**Proteins of calcium ionophore-induced neutrophil extracellular traps from healthy human donors**

Neutrophils were purified from the blood of healthy people and cultured in medium containing 2% human AB serum. They were then stimulated for 4 h with the calcium ionophore A23187, which raises intracellular calcium and activates protein-arginine deiminase 4. This drives NET formation without the NADPH oxidase NOX2. After washing, the extracellular DNA webs were digested with micrococcal nuclease and the proteins released from them were collected.

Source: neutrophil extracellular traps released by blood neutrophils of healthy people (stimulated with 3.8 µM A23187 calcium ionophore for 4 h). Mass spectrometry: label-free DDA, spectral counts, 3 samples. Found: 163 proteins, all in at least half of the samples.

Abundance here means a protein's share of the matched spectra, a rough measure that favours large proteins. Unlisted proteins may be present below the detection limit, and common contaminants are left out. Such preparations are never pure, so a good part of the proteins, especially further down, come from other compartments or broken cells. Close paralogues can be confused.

LTF (Lactotransferrin) [P02788] [79000 ppm, usual location: secreted and cytoplasmic granule]
MPO (Myeloperoxidase) [P05164] [57000 ppm, usual location: lysosome]
MYH9 (Myosin-9) [P35579] [51000 ppm, usual location: cytoplasm and cytoskeleton]
ACTB (Actin, cytoplasmic 1) [P60709] [37000 ppm, usual location: cytoplasm and cytoskeleton]
FLNA (Filamin-A) [P21333] [22000 ppm, usual location: cytoplasm and cell cortex]
CTSG (Cathepsin G) [P08311] [17000 ppm, usual location: cell membrane and cytoplasmic granule]
CAP1 (Adenylyl cyclase-associated protein 1) [Q01518] [16000 ppm, usual location: cell membrane]
LCP1 (Plastin-2) [P13796] [15000 ppm, usual location: cytoplasm and cytoskeleton]
GSN (Gelsolin) [P06396] [15000 ppm, usual location: cytoplasm and cytoskeleton]
TKT (Transketolase) [P29401] [14000 ppm]
S100A8 (Protein S100-A8) [P05109] [14000 ppm, usual location: secreted and cytoplasm]
S100A9 (Protein S100-A9) [P06702] [14000 ppm, usual location: secreted and cytoplasm]
VIM (Vimentin) [P08670] [14000 ppm, usual location: cytoplasm and cytoskeleton]
H4C1 (Histone H4) [P62805] [14000 ppm, usual location: nucleus and chromosome]
ANXA3 (Annexin A3) [P12429] [14000 ppm]
PKM (Pyruvate kinase PKM) [P14618] [13000 ppm, usual location: cytoplasm and nucleus]
MSN (Moesin) [P26038] [13000 ppm, usual location: cell membrane and cytoplasm]
ENO1 (Alpha-enolase) [P06733] [13000 ppm, usual location: cytoplasm and cell membrane]
LTA4H (Leukotriene A-4 hydrolase) [P09960] [13000 ppm, usual location: cytoplasm]
CORO1A (Coronin-1A) [P31146] [12000 ppm, usual location: cytoplasm and cytoskeleton]
PGK1 (Phosphoglycerate kinase 1) [P00558] [12000 ppm, usual location: cytoplasm and cytosol]
GAPDH (Glyceraldehyde-3-phosphate dehydrogenase) [P04406] [12000 ppm, usual location: cytoplasm and cytosol]
H2BC5 (Histone H2B type 1-D) [P58876] [11000 ppm, usual location: nucleus and chromosome]
HSPA1A (Heat shock 70 kDa protein 1A) [P0DMV8] [11000 ppm, usual location: cytoplasm and nucleus]
DEFA3 (Neutrophil defensin 3) [P59666] [10000 ppm, usual location: secreted]
PFN1 (Profilin-1) [P07737] [10000 ppm, usual location: cytoplasm and cytoskeleton]
SERPINB1 (Leukocyte elastase inhibitor) [P30740] [9900 ppm, usual location: secreted and cytoplasm]
LYZ (Lysozyme C) [P61626] [9800 ppm, usual location: secreted]
ANXA1 (Annexin A1) [P04083] [9400 ppm, usual location: nucleus and cytoplasm]
MNDA (Myeloid cell nuclear differentiation antigen) [P41218] [9300 ppm, usual location: nucleus and cytoplasm]
ALDOA (Fructose-bisphosphate aldolase A) [P04075] [8800 ppm, usual location: cytoplasm and myofibril]
AZU1 (Azurocidin) [P20160] [8800 ppm, usual location: cytoplasmic granule membrane]
PPIA (Peptidyl-prolyl cis-trans isomerase A) [P62937] [8700 ppm, usual location: cytoplasm and secreted]
CAMP (Cathelicidin antimicrobial peptide) [P49913] [7800 ppm, usual location: secreted and vesicle]
LDHA (L-lactate dehydrogenase A chain) [P00338] [7000 ppm, usual location: cytoplasm]
H3C1 (Histone H3.1) [P68431] [6900 ppm, usual location: nucleus and chromosome]
CFL1 (Cofilin-1) [P23528] [6800 ppm, usual location: nucleus and cytoplasm]
PADI4 (Protein-arginine deiminase type-4) [Q9UM07] [6700 ppm, usual location: cytoplasm and nucleus]
MYL6 (Myosin light polypeptide 6) [P60660] [6300 ppm]
YWHAZ (14-3-3 protein zeta/delta) [P63104] [6200 ppm, usual location: cytoplasm and melanosome]
TALDO1 (Transaldolase) [P37837] [6100 ppm, usual location: nucleus and cytoplasm]
PGD (6-phosphogluconate dehydrogenase, decarboxylating) [P52209] [5900 ppm, usual location: cytoplasm]
ELANE (Neutrophil elastase) [P08246] [5600 ppm, usual location: cytoplasmic vesicle and phagosome]
LCN2 (Neutrophil gelatinase-associated lipocalin) [P80188] [5300 ppm, usual location: secreted and cytoplasmic granule lumen]
H2AZ1 (Histone H2A.Z) [P0C0S5] [5100 ppm, usual location: nucleus and chromosome]
GSTP1 (Glutathione S-transferase P) [P09211] [5000 ppm, usual location: cytoplasm and mitochondrion]
VCL (Vinculin) [P18206] [5000 ppm, usual location: cell membrane and cell junction]
TPI1 (Triosephosphate isomerase) [P60174] [5000 ppm, usual location: cytoplasm]
KNG1 (Kininogen-1) [P01042] [4700 ppm, usual location: secreted and extracellular space]
ACTR3 (Actin-related protein 3) [P61158] [4300 ppm, usual location: cytoplasm and cytoskeleton]
IGHA1 (Immunoglobulin heavy constant alpha 1) [P01876] [4300 ppm, usual location: secreted and cell membrane]
GPI (Glucose-6-phosphate isomerase) [P06744] [4200 ppm, usual location: cytoplasm and secreted]
MYL12A (Myosin regulatory light chain 12A) [P19105] [4100 ppm]
G6PD (Glucose-6-phosphate 1-dehydrogenase) [P11413] [3900 ppm, usual location: cytoplasm and cytosol]
APOA1 (Apolipoprotein A-I) [P02647] [3900 ppm, usual location: secreted]
WDR1 (WD repeat-containing protein 1) [O75083] [3900 ppm, usual location: cytoplasm and cytoskeleton]
P0DOX5 (Immunoglobulin gamma-1 heavy chain) [3700 ppm, usual location: secreted and cell membrane]
H1-3 (Histone H1.3) [P16402] [3700 ppm, usual location: nucleus and chromosome]
ITGAM (Integrin alpha-M) [P11215] [3700 ppm, usual location: cell membrane and membrane raft]
RNASE3 (Eosinophil cationic protein) [P12724] [3500 ppm, usual location: secreted]
HK3 (Hexokinase-3) [P52790] [3300 ppm]
SERPINA1 (Alpha-1-antitrypsin) [P01009] [3300 ppm, usual location: secreted and endoplasmic reticulum]
BPI (Bactericidal permeability-increasing protein) [P17213] [3100 ppm, usual location: secreted and cytoplasmic granule membrane]
CAPG (Macrophage-capping protein) [P40121] [3100 ppm, usual location: nucleus and cytoplasm]
H2BC26 (Histone H2B type 3-B) [Q8N257] [3100 ppm, usual location: nucleus and chromosome]
NAMPT (Nicotinamide phosphoribosyltransferase) [P43490] [3000 ppm, usual location: nucleus and cytoplasm]
TLN1 (Talin-1) [Q9Y490] [2900 ppm, usual location: cell projection and ruffle membrane]
COTL1 (Coactosin-like protein) [Q14019] [2900 ppm, usual location: cytoplasm and cytoskeleton]
PRDX5 (Peroxiredoxin-5, mitochondrial) [P30044] [2900 ppm, usual location: mitochondrion and cytoplasm]
VASP (Vasodilator-stimulated phosphoprotein) [P50552] [2900 ppm, usual location: cytoplasm and cytoskeleton]
S100A11 (Protein S100-A11) [P31949] [2900 ppm, usual location: cytoplasm and nucleus]
IGHM (Immunoglobulin heavy constant mu) [P01871] [2800 ppm, usual location: secreted and cell membrane]
RAN (GTP-binding nuclear protein Ran) [P62826] [2800 ppm, usual location: nucleus and cytoplasm]
RAC2 (Ras-related C3 botulinum toxin substrate 2) [P15153] [2800 ppm, usual location: cytoplasm]
ARHGDIB (Rho GDP-dissociation inhibitor 2) [P52566] [2700 ppm, usual location: cytoplasm and cytosol]
ACTN1 (Alpha-actinin-1) [P12814] [2700 ppm, usual location: cytoplasm and cytoskeleton]
MACROH2A1 (Core histone macro-H2A.1) [O75367] [2700 ppm, usual location: nucleus and chromosome]
CAT (Catalase) [P04040] [2700 ppm, usual location: peroxisome]
PARK7 (Parkinson disease protein 7) [Q99497] [2600 ppm, usual location: cell membrane and cytoplasm]
PYGL (Glycogen phosphorylase, liver form) [P06737] [2500 ppm, usual location: cytoplasm and cytosol]
UBA52 (Ubiquitin-ribosomal protein eL40 fusion protein) [P62987] [2500 ppm, usual location: cytoplasm and nucleus]
CALM1 (Calmodulin-1) [P0DP23] [2500 ppm, usual location: cytoplasm and cytoskeleton]
H1-5 (Histone H1.5) [P16401] [2500 ppm, usual location: nucleus and chromosome]
YWHAB (14-3-3 protein beta/alpha) [P31946] [2500 ppm, usual location: cytoplasm and melanosome]
TXN (Thioredoxin) [P10599] [2500 ppm, usual location: nucleus and cytoplasm]
CAPZB (F-actin-capping protein subunit beta) [P47756] [2400 ppm, usual location: cytoplasm and cytoskeleton]
HMGB2 (High mobility group protein B2) [P26583] [2400 ppm, usual location: nucleus and chromosome]
ARPC2 (Actin-related protein 2/3 complex subunit 2) [O15144] [2300 ppm, usual location: cytoplasm and cytoskeleton]
SH3BGRL (Adapter SH3BGRL) [O75368] [2300 ppm, usual location: cytoplasm and cytosol]
TUBB (Tubulin beta chain) [P07437] [2300 ppm, usual location: cytoplasm and cytoskeleton]
ANXA6 (Annexin A6) [P08133] [2300 ppm, usual location: cytoplasm and melanosome]
LDHB (L-lactate dehydrogenase B chain) [P07195] [2300 ppm, usual location: cytoplasm and mitochondrion]
ITIH2 (Inter-alpha-trypsin inhibitor heavy chain H2) [P19823] [2200 ppm, usual location: secreted]
APCS (Serum amyloid P-component) [P02743] [2100 ppm, usual location: secreted]
ARPC1B (Actin-related protein 2/3 complex subunit 1B) [O15143] [2100 ppm, usual location: cytoplasm and cytoskeleton]
S100A6 (Protein S100-A6) [P06703] [2000 ppm, usual location: nucleus and cytoplasm]
RETN (Resistin) [Q9HD89] [2000 ppm, usual location: secreted]
ANXA11 (Annexin A11) [P50995] [2000 ppm, usual location: cytoplasm and melanosome]
TPM3 (Tropomyosin alpha-3 chain) [P06753] [2000 ppm, usual location: cytoplasm and cytoskeleton]
ARPC4 (Actin-related protein 2/3 complex subunit 4) [P59998] [1900 ppm, usual location: cytoplasm and cytoskeleton]
HSPA8 (Heat shock cognate 71 kDa protein) [P11142] [1900 ppm, usual location: cytoplasm and melanosome]
PGAM1 (Phosphoglycerate mutase 1) [P18669] [1900 ppm]
FKBP1A (Peptidyl-prolyl cis-trans isomerase FKBP1A) [P62942] [1800 ppm, usual location: cytoplasm and cytosol]
CLIC1 (Chloride intracellular channel protein 1) [O00299] [1800 ppm, usual location: nucleus and cytoplasm]
ANXA5 (Annexin A5) [P08758] [1800 ppm]
HBB (Hemoglobin subunit beta) [P68871] [1800 ppm]
GMFG (Glia maturation factor gamma) [O60234] [1800 ppm]
OLFM4 (Olfactomedin-4) [Q6UX06] [1700 ppm, usual location: secreted and extracellular space]
C4A (Complement C4-A) [P0C0L4] [1700 ppm, usual location: secreted and synapse]
SERPINA3 (Alpha-1-antichymotrypsin) [P01011] [1700 ppm, usual location: secreted]
CLC (Galectin-10) [Q05315] [1600 ppm, usual location: cytoplasm and cytosol]
S100P (Protein S100-P) [P25815] [1600 ppm, usual location: nucleus and cytoplasm]
VAT1 (Synaptic vesicle membrane protein VAT-1 homolog) [Q99536] [1600 ppm, usual location: cytoplasm and mitochondrion]
ITGB2 (Integrin beta-2) [P05107] [1600 ppm, usual location: cell membrane and membrane raft]
HSP90AA1 (Heat shock protein HSP 90-alpha) [P07900] [1600 ppm, usual location: nucleus and cytoplasm]
MMP8 (Neutrophil collagenase) [P22894] [1500 ppm, usual location: cytoplasmic granule and secreted]
CAPZA1 (F-actin-capping protein subunit alpha-1) [P52907] [1500 ppm, usual location: cytoplasm and cytoskeleton]
APOH (Beta-2-glycoprotein 1) [P02749] [1500 ppm, usual location: secreted]
SERPINB10 (Serpin B10) [P48595] [1500 ppm, usual location: nucleus and cytoplasm]
PEBP1 (Phosphatidylethanolamine-binding protein 1) [P30086] [1500 ppm, usual location: cytoplasm]
PGM1 (Phosphoglucomutase-1) [P36871] [1400 ppm, usual location: cytoplasm]
IQGAP1 (Ras GTPase-activating-like protein IQGAP1) [P46940] [1300 ppm, usual location: cell membrane and nucleus]
NPC2 (NPC intracellular cholesterol transporter 2) [P61916] [1300 ppm, usual location: secreted and endoplasmic reticulum]
VTN (Vitronectin) [P04004] [1200 ppm, usual location: secreted and extracellular space]
ACTR2 (Actin-related protein 2) [P61160] [1200 ppm, usual location: cytoplasm and cytoskeleton]
AMBP (Protein AMBP) [P02760] [1200 ppm, usual location: secreted and endoplasmic reticulum]
RAB11B (Ras-related protein Rab-11B) [Q15907] [1200 ppm, usual location: recycling endosome membrane and cytoplasmic vesicle]
AHSG (Alpha-2-HS-glycoprotein) [P02765] [1200 ppm, usual location: secreted]
CEACAM8 (Cell adhesion molecule CEACAM8) [P31997] [1200 ppm, usual location: cell membrane and cell surface]
GNAI2 (Guanine nucleotide-binding protein G(i) subunit alpha-2) [P04899] [1200 ppm, usual location: cytoplasm and cytoskeleton]
GDI2 (Rab GDP dissociation inhibitor beta) [P50395] [1200 ppm, usual location: cytoplasm and membrane]
MIF (Macrophage migration inhibitory factor) [P14174] [1200 ppm, usual location: secreted and cytoplasm]
PLG (Plasminogen) [P00747] [1200 ppm, usual location: secreted]
ICAM3 (Intercellular adhesion molecule 3) [P32942] [1200 ppm, usual location: membrane]
CRISP3 (Cysteine-rich secretory protein 3) [P54108] [1200 ppm, usual location: secreted]
ITIH4 (Inter-alpha-trypsin inhibitor heavy chain H4) [Q14624] [1200 ppm, usual location: secreted]
PLBD1 (Phospholipase B-like 1) [Q6P4A8] [1100 ppm, usual location: lysosome]
TUBA1B (Tubulin alpha-1B chain) [P68363] [1100 ppm, usual location: cytoplasm and cytoskeleton]
IGKC (Immunoglobulin kappa constant) [P01834] [1100 ppm, usual location: secreted and cell membrane]
B2M (Beta-2-microglobulin) [P61769] [1000 ppm, usual location: secreted and cell surface]
PGM2 (Phosphopentomutase) [Q96G03] [1000 ppm, usual location: cytoplasm and cytosol]
EEF1A1 (Elongation factor 1-alpha 1) [P68104] [1000 ppm, usual location: cytoplasm and nucleus]
ARHGDIA (Rho GDP-dissociation inhibitor 1) [P52565] [1000 ppm, usual location: cytoplasm]
EEF1G (Elongation factor 1-gamma) [P26641] [1000 ppm]
RAB7A (Ras-related protein Rab-7a) [P51149] [1000 ppm, usual location: cytoplasmic vesicle and phagosome membrane]
YWHAG (14-3-3 protein gamma) [P61981] [1000 ppm, usual location: cytoplasm and cytosol]
C1QC (Complement C1q subcomponent subunit C) [P02747] [1000 ppm, usual location: secreted and cell surface]
S100A12 (Protein S100-A12) [P80511] [1000 ppm, usual location: secreted and cytoplasm]
CNN2 (Calponin-2) [Q99439] [1000 ppm]
LPA (Apolipoprotein(a)) [P08519] [1000 ppm]
ANXA4 (Annexin A4) [P09525] [990 ppm, usual location: zymogen granule membrane]
YWHAE (14-3-3 protein epsilon) [P62258] [990 ppm, usual location: nucleus and cytoplasm]
FERMT3 (Fermitin family homolog 3) [Q86UX7] [850 ppm, usual location: cell projection and podosome]
PGLS (6-phosphogluconolactonase) [O95336] [850 ppm, usual location: cytoplasm]
NCF4 (Neutrophil cytosol factor 4) [Q15080] [850 ppm, usual location: cytoplasm and cytosol]
SH3BGRL3 (SH3 domain-binding glutamic acid-rich-like protein 3) [Q9H299] [850 ppm, usual location: cytoplasm and cytosol]
IGHG3 (Immunoglobulin heavy constant gamma 3) [P01860] [820 ppm, usual location: secreted and cell membrane]
PNP (Purine nucleoside phosphorylase) [P00491] [820 ppm, usual location: cytoplasm]
MVP (Major vault protein) [Q14764] [820 ppm, usual location: cytoplasm and nucleus]
RNH1 (Ribonuclease inhibitor) [P13489] [820 ppm, usual location: cytoplasm and nucleus]
HMGB1 (High mobility group protein B1) [P09429] [820 ppm, usual location: nucleus and chromosome]
MDH1 (Malate dehydrogenase, cytoplasmic) [P40925] [820 ppm, usual location: cytoplasm and cytosol]
GSTO1 (Glutathione S-transferase omega-1) [P78417] [820 ppm, usual location: cytoplasm and cytosol]

Granule antimicrobial proteins rank high, including lactotransferrin, myeloperoxidase, cathepsin G, defensin 3, azurocidin, elastase, cathelicidin and lipocalin-2, together with core and linker histones and PADI4. Cytoskeletal and glycolytic proteins such as myosin-9, actin, filamin-A, enolase and GAPDH are also abundant, so the nuclease-released material likely includes cytoplasmic content from cells that lysed during NETosis. Some proteins could also carry over from the serum-containing culture medium despite the washes. Values are each protein's share of the sample's spectral counts, not absolute amounts.